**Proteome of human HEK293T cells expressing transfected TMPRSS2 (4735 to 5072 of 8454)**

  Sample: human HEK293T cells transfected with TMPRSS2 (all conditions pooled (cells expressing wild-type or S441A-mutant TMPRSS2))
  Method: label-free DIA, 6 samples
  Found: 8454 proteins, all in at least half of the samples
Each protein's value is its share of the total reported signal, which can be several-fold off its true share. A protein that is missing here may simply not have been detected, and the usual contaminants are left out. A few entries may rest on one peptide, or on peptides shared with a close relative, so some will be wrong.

| gene | amount (ppm) | seen in |
| --- | --- | --- |
| CECR2 | 20 | 6/6 |
| PRDM2 | 20 | 6/6 |
| INTS5 | 20 | 6/6 |
| PSTPIP2 | 20 | 6/6 |
| NCOA1 | 20 | 6/6 |
| WDR7 | 20 | 6/6 |
| RNF220 | 20 | 6/6 |
| INTS2 | 20 | 6/6 |
| FBXW11 | 20 | 6/6 |
| SNAPC4 | 20 | 6/6 |
| RBMS1 | 20 | 6/6 |
| SMPDL3B | 20 | 6/6 |
| HOMEZ | 20 | 6/6 |
| FASTKD1 | 20 | 6/6 |
| VMA12 | 20 | 6/6 |
| NDRG2 | 20 | 6/6 |
| TRIP10 | 20 | 6/6 |
| PRRC2B | 20 | 6/6 |
| RCCD1 | 20 | 6/6 |
| AKT1 | 20 | 6/6 |
| METTL14 | 20 | 6/6 |
| MRS2 | 20 | 6/6 |
| SEMA4C | 20 | 6/6 |
| ESCO1 | 20 | 6/6 |
| CNOT11 | 20 | 6/6 |
| FBXO44 | 20 | 6/6 |
| KBTBD2 | 20 | 6/6 |
| DDHD2 | 20 | 6/6 |
| SETX | 20 | 6/6 |
| GALNS | 20 | 6/6 |
| PIP4K2B | 20 | 6/6 |
| MON2 | 20 | 6/6 |
| PIGT | 20 | 6/6 |
| PRAF2 | 20 | 6/6 |
| XPNPEP3 | 20 | 6/6 |
| LETMD1 | 20 | 6/6 |
| FRA10AC1 | 20 | 6/6 |
| IGSF8 | 20 | 6/6 |
| PIP5K1A | 20 | 6/6 |
| VGLL4 | 20 | 6/6 |
| HECTD3 | 20 | 6/6 |
| HK2 | 20 | 6/6 |
| CGN | 20 | 6/6 |
| SLX4 | 20 | 6/6 |
| KLHL7 | 19 | 6/6 |
| COX20 | 19 | 6/6 |
| GARRE1 | 19 | 6/6 |
| TMEM259 | 19 | 6/6 |
| NME4 | 19 | 6/6 |
| KDM5C | 19 | 6/6 |
| ACAD8 | 19 | 6/6 |
| MERTK | 19 | 6/6 |
| SLC39A10 | 19 | 6/6 |
| TINF2 | 19 | 6/6 |
| AP4E1 | 19 | 6/6 |
| PLA2G4A | 19 | 6/6 |
| RXRB | 19 | 6/6 |
| PACS1 | 19 | 6/6 |
| OSBPL3 | 19 | 6/6 |
| FASTKD5 | 19 | 6/6 |
| DOCK3 | 19 | 6/6 |
| TEX2 | 19 | 6/6 |
| ITPR1 | 19 | 6/6 |
| FBXL15 | 19 | 6/6 |
| NUFIP1 | 19 | 6/6 |
| S100PBP | 19 | 6/6 |
| E2F4 | 19 | 6/6 |
| BCL9 | 19 | 6/6 |
| CEP135 | 19 | 6/6 |
| LRCH3 | 19 | 6/6 |
| ANKZF1 | 19 | 6/6 |
| DNAAF2 | 19 | 6/6 |
| KIF3B | 19 | 6/6 |
| IMP4 | 19 | 6/6 |
| CERS2 | 19 | 6/6 |
| ITGA1 | 19 | 6/6 |
| DPF2 | 19 | 6/6 |
| TSC1 | 19 | 6/6 |
| DOCK11 | 19 | 6/6 |
| AGPAT5 | 19 | 6/6 |
| KCTD3 | 19 | 6/6 |
| WDR54 | 19 | 6/6 |
| CLCN5 | 19 | 6/6 |
| RB1CC1 | 19 | 6/6 |
| CHST14 | 19 | 6/6 |
| ZKSCAN8 | 19 | 6/6 |
| NEFL | 19 | 6/6 |
| ZDHHC4 | 19 | 6/6 |
| TMF1 | 19 | 6/6 |
| LSM7 | 19 | 6/6 |
| XYLB | 19 | 6/6 |
| MCUB | 19 | 6/6 |
| TYW5 | 19 | 6/6 |
| DR1 | 19 | 6/6 |
| GNAZ | 19 | 6/6 |
| DCUN1D4 | 19 | 6/6 |
| CSPG4 | 19 | 6/6 |
| EIF1AD | 19 | 6/6 |
| NHEJ1 | 19 | 6/6 |
| ZFC3H1 | 19 | 6/6 |
| VPS53 | 19 | 6/6 |
| NEU1 | 19 | 6/6 |
| CDS2 | 19 | 6/6 |
| DNAL1 | 19 | 6/6 |
| WDR59 | 19 | 6/6 |
| EMSY | 19 | 6/6 |
| ZCCHC4 | 19 | 6/6 |
| CNNM3 | 19 | 6/6 |
| NME6 | 19 | 6/6 |
| CDK19 | 19 | 6/6 |
| MTARC2 | 19 | 6/6 |
| TASOR2 | 19 | 6/6 |
| MTHFR | 19 | 6/6 |
| SIPA1L3 | 19 | 6/6 |
| CAMSAP1 | 19 | 6/6 |
| SYNJ2 | 19 | 6/6 |
| ALG1 | 19 | 6/6 |
| ATRX | 19 | 6/6 |
| HSF1 | 19 | 6/6 |
| APAF1 | 19 | 6/6 |
| INTS9 | 19 | 6/6 |
| ITPRID2 | 19 | 6/6 |
| MAP2K7 | 19 | 6/6 |
| PDPK1 | 19 | 6/6 |
| ZNF189 | 19 | 6/6 |
| ADARB1 | 19 | 6/6 |
| ITGA2 | 19 | 6/6 |
| GALK2 | 19 | 6/6 |
| ITPR3 | 19 | 6/6 |
| TMEM131 | 19 | 6/6 |
| ESPL1 | 19 | 6/6 |
| PKMYT1 | 19 | 6/6 |
| POLR3E | 19 | 6/6 |
| CSNK1G1 | 19 | 6/6 |
| HPS6 | 19 | 6/6 |
| FRYL | 19 | 6/6 |
| TENT4B | 19 | 6/6 |
| MPP7 | 19 | 6/6 |
| MED26 | 19 | 6/6 |
| TGM2 | 19 | 6/6 |
| ZBTB11 | 19 | 6/6 |
| JADE3 | 19 | 6/6 |
| NADSYN1 | 19 | 6/6 |
| MRPS16 | 19 | 6/6 |
| MTFR1 | 19 | 6/6 |
| WFS1 | 18 | 6/6 |
| TMEM94 | 18 | 6/6 |
| PALD1 | 18 | 6/6 |
| CABIN1 | 18 | 6/6 |
| SAMD1 | 18 | 6/6 |
| PPP1R21 | 18 | 6/6 |
| CDC7 | 18 | 6/6 |
| DCPS | 18 | 6/6 |
| CHD7 | 18 | 6/6 |
| KIAA1143 | 18 | 6/6 |
| PLXNB2 | 18 | 6/6 |
| CORO2A | 18 | 6/6 |
| RYBP | 18 | 6/6 |
| ZFAND1 | 18 | 6/6 |
| INO80E | 18 | 6/6 |
| STARD10 | 18 | 6/6 |
| PBX1 | 18 | 6/6 |
| RNF31 | 18 | 6/6 |
| ATAD2B | 18 | 6/6 |
| CKAP2L | 18 | 6/6 |
| NBAS | 18 | 6/6 |
| RABEP2 | 18 | 6/6 |
| TBP | 18 | 6/6 |
| PHF10 | 18 | 6/6 |
| CCDC25 | 18 | 6/6 |
| HECTD4 | 18 | 6/6 |
| MTCH1 | 18 | 6/6 |
| SCAI | 18 | 6/6 |
| ZFY/ZFX | 18 | 6/6 |
| ARHGEF40 | 18 | 6/6 |
| ZIC5 | 18 | 6/6 |
| FGFR1OP2 | 18 | 6/6 |
| COX16 | 18 | 6/6 |
| DVL1 | 18 | 6/6 |
| EFNB1 | 18 | 6/6 |
| HIRIP3 | 18 | 6/6 |
| PPP1R13L | 18 | 6/6 |
| SKA1 | 18 | 6/6 |
| FIGNL1 | 18 | 6/6 |
| PIGG | 18 | 6/6 |
| NAAA | 18 | 6/6 |
| BRMS1L | 18 | 6/6 |
| USP20 | 18 | 6/6 |
| C6orf89 | 18 | 6/6 |
| ACOX3 | 18 | 6/6 |
| USP32 | 18 | 6/6 |
| ABCF3 | 18 | 6/6 |
| USP25 | 18 | 6/6 |
| NSUN6 | 18 | 6/6 |
| BCORL1 | 18 | 6/6 |
| FRMD8 | 18 | 6/6 |
| RBL1 | 18 | 6/6 |
| CAP2 | 18 | 6/6 |
| ABLIM1 | 18 | 6/6 |
| TUBGCP6 | 18 | 6/6 |
| AMACR | 18 | 6/6 |
| NSD3 | 18 | 6/6 |
| SP4 | 18 | 6/6 |
| EML3 | 18 | 6/6 |
| NPC1 | 18 | 6/6 |
| MTG1 | 18 | 6/6 |
| IFT57 | 18 | 6/6 |
| LIN7A | 18 | 6/6 |
| ABITRAM | 18 | 6/6 |
| RAD51AP1 | 18 | 6/6 |
| HIGD2A | 18 | 6/6 |
| CYLD | 18 | 6/6 |
| MTMR10 | 18 | 6/6 |
| RAD51D | 18 | 6/6 |
| NOCT | 18 | 6/6 |
| PHAF1 | 18 | 6/6 |
| STX10 | 18 | 6/6 |
| BCKDHA | 18 | 6/6 |
| ENSEMBL:ENSBTAP00000024146 | 18 | 6/6 |
| AFAP1 | 18 | 6/6 |
| PAN3 | 18 | 6/6 |
| NTHL1 | 18 | 6/6 |
| CCDC88A | 18 | 6/6 |
| VPS41 | 18 | 6/6 |
| PGM2L1 | 18 | 6/6 |
| GPATCH8 | 18 | 6/6 |
| RBBP9 | 18 | 6/6 |
| TAF1 | 18 | 6/6 |
| ACSS3 | 18 | 6/6 |
| ZHX1 | 18 | 6/6 |
| KIF15 | 18 | 6/6 |
| LRRC20 | 18 | 6/6 |
| ZNHIT3 | 18 | 6/6 |
| IQCB1 | 18 | 6/6 |
| SORT1 | 18 | 6/6 |
| SLC25A25 | 18 | 6/6 |
| SENP2 | 18 | 6/6 |
| SCYL3 | 18 | 6/6 |
| TXN2 | 18 | 6/6 |
| KDM3A | 18 | 6/6 |
| DHRS13 | 18 | 6/6 |
| TASP1 | 18 | 6/6 |
| HGH1 | 18 | 6/6 |
| CBR4 | 18 | 6/6 |
| AMPD2 | 18 | 6/6 |
| SCARB1 | 18 | 6/6 |
| HEBP1 | 18 | 6/6 |
| RHOG | 18 | 6/6 |
| CCDC174 | 18 | 6/6 |
| DSTYK | 18 | 6/6 |
| R3HDM2 | 18 | 6/6 |
| WDR45 | 18 | 6/6 |
| THEM6 | 18 | 6/6 |
| KIRREL1 | 18 | 6/6 |
| DERL2 | 18 | 6/6 |
| SPG11 | 18 | 6/6 |
| PPP1R2 | 18 | 6/6 |
| MFAP1 | 18 | 6/6 |
| SLC1A4 | 18 | 6/6 |
| SPHK2 | 18 | 6/6 |
| CRIP2 | 18 | 6/6 |
| KIF20A | 18 | 6/6 |
| POLR2D | 18 | 6/6 |
| EFR3A | 18 | 6/6 |
| PITPNC1 | 18 | 6/6 |
| CHMP4A | 17 | 6/6 |
| UQCC5 | 17 | 6/6 |
| CLGN | 17 | 6/6 |
| DIS3L | 17 | 6/6 |
| UBE2E1/UBE2E3/UBE2E2 | 17 | 6/6 |
| ANKRD11 | 17 | 6/6 |
| MED9 | 17 | 6/6 |
| SOAT1 | 17 | 6/6 |
| ALAD | 17 | 6/6 |
| CEP120 | 17 | 6/6 |
| ARID4A | 17 | 6/6 |
| TAB2 | 17 | 6/6 |
| AGO3 | 17 | 6/6 |
| PDE4DIP | 17 | 6/6 |
| BBS7 | 17 | 6/6 |
| MUS81 | 17 | 6/6 |
| ZNF35 | 17 | 6/6 |
| METAP2 | 17 | 6/6 |
| CAMLG | 17 | 6/6 |
| CREG1 | 17 | 6/6 |
| KATNB1 | 17 | 6/6 |
| FBXL3 | 17 | 6/6 |
| LRPAP1 | 17 | 6/6 |
| ABHD16A | 17 | 6/6 |
| KIAA0319L | 17 | 6/6 |
| POLR3GL | 17 | 6/6 |
| TRIO | 17 | 6/6 |
| SYDE1 | 17 | 6/6 |
| RPUSD3 | 17 | 6/6 |
| BUB1 | 17 | 6/6 |
| RRAS2 | 17 | 6/6 |
| IMPACT | 17 | 6/6 |
| MCCC1 | 17 | 6/6 |
| OSBPL1A | 17 | 6/6 |
| BLOC1S6 | 17 | 6/6 |
| SPCS2 | 17 | 6/6 |
| DYNC2I1 | 17 | 6/6 |
| AACS | 17 | 6/6 |
| TANK | 17 | 6/6 |
| VPS39 | 17 | 6/6 |
| ING3 | 17 | 6/6 |
| PHKA2 | 17 | 6/6 |
| PPM1H | 17 | 6/6 |
| CENPO | 17 | 6/6 |
| CHDH | 17 | 6/6 |
| UBALD2 | 17 | 5/6 |
| PCBD2 | 17 | 6/6 |
| ARFGEF3 | 17 | 6/6 |
| CCDC86 | 17 | 6/6 |
| ACOT2 | 17 | 6/6 |
| CASC3 | 17 | 6/6 |
| TAPT1 | 17 | 6/6 |
| SDF4 | 17 | 6/6 |
| ATR | 17 | 6/6 |
| SH3BP4 | 17 | 6/6 |
| SUFU | 17 | 6/6 |
| NUDT11 | 17 | 6/6 |
| LPP | 17 | 6/6 |
| PTAR1 | 17 | 6/6 |
| AP4B1 | 17 | 6/6 |
| HACE1 | 17 | 6/6 |
| HDAC3 | 17 | 6/6 |
| FCHSD1 | 17 | 6/6 |
| TIGD2 | 17 | 6/6 |
| FDFT1 | 17 | 6/6 |
| STX8 | 17 | 6/6 |
| NAB2 | 17 | 6/6 |
| MCFD2 | 17 | 6/6 |
| URGCP | 17 | 6/6 |
| ZNF668 | 17 | 6/6 |
| RGP1 | 17 | 6/6 |
| SYTL4 | 17 | 6/6 |
| EGFR | 17 | 6/6 |